**Hypoxia followed by reoxygenation in human choroid plexus organoids**

Human stem cell-derived choroid plexus organoids were exposed to 1% oxygen for 24 hours and then returned to normal oxygen for 24 hours, as a model of hypoxic brain injury. They were compared with organoids kept at normal oxygen throughout. Low oxygen stabilises HIF transcription factors, which induce angiogenic, glycolytic and matrix-remodelling genes.

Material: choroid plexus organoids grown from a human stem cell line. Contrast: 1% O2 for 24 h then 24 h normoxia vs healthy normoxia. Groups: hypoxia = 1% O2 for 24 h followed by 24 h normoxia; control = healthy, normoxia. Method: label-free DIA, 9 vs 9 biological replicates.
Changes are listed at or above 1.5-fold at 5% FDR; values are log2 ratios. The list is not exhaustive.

Of 6281 proteins tested, 27 were higher and 33 lower in “hypoxia” than in “control”.

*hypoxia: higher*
ARHGAP27  +2.8, 6/6 agree
THBS1  +2.1, 8/8 agree
LOXL2  +2.1, 8/8 agree
CHI3L1  +2.0, 8/8 agree
CCN1  +1.8, 8/8 agree
MMP10  +1.7, 7/8 agree
LOXL3  +1.4, 8/8 agree
IGFBP3  +1.4, 8/8 agree
PRELP  +1.4, 8/8 agree
HK2  +1.3, 8/9 agree
TGFB1  +1.3, 8/8 agree
STC2  +1.2, 8/8 agree
ADAMTS1  +1.2, 8/8 agree
PJA1  +1.2, 9/9 agree
ANGPTL2  +1.2, 7/8 agree
ICAM1  +1.2, 8/8 agree
FBXO6  +1.1, 5/5 agree
PLAUR  +1.1, 8/8 agree
ARG2  +1.1, 9/9 agree
LOX  +1.0, 8/8 agree
IRF2BP2  +1.0, 9/9 agree
CRISPLD2  +1.0, 8/8 agree
VEGFA  +1.0, 8/9 agree
S100A4  +0.9, 8/8 agree
NOLC1  +0.9, 9/9 agree
EDF1  +0.7, 9/9 agree
SH3BGRL3  +0.7, 9/9 agree

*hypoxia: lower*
CYP27A1  -2.0, 7/7 agree
ATPAF2  -1.7, 3/3 agree
MCM6  -1.5, 8/9 agree
NDUFA13  -1.4, 9/9 agree
GLS  -1.4, 9/9 agree
SULT1A1  -1.4, 8/8 agree
DHFR  -1.4, 9/9 agree
MCM7  -1.4, 8/9 agree
MCM4  -1.4, 8/9 agree
SULT1E1  -1.3, 8/8 agree
AGT  -1.3, 6/6 agree
PDCD4  -1.2, 9/9 agree
MCM2  -1.2, 8/9 agree
RAB3D  -1.1, 9/9 agree
EEF2K  -1.0, 9/9 agree
NDUFB10  -1.0, 9/9 agree
MTCH2  -1.0, 9/9 agree
FAM3C  -1.0, 9/9 agree
REEP6  -1.0, 8/8 agree
SFXN3  -0.9, 9/9 agree
ENDOG  -0.9, 9/9 agree
NDUFA4  -0.8, 8/8 agree
UHRF1  -0.8, 8/8 agree
GOLM1  -0.8, 9/9 agree
ELP3  -0.8, 9/9 agree
THUMPD3  -0.8, 9/9 agree
NDUFS3  -0.7, 9/9 agree
GTF2I  -0.7, 9/9 agree
ELP1  -0.7, 9/9 agree
IREB2  -0.7, 9/9 agree
PON2  -0.6, 9/9 agree
NT5DC2  -0.6, 8/9 agree
WDR70  -0.6, 9/9 agree

Many of the raised proteins are known hypoxia-inducible targets, including VEGFA, hexokinase 2, LOX, LOXL2, STC2, ANGPTL2 and thrombospondin-1. Falls in the replication licensing factors MCM2, MCM4, MCM6 and MCM7 and in complex I subunits such as NDUFA13, NDUFB10 and NDUFS3 suggest reduced proliferation and respiratory capacity. The organoids were sampled after a day of reoxygenation, so these levels reflect the recovery phase, not the hypoxic period itself.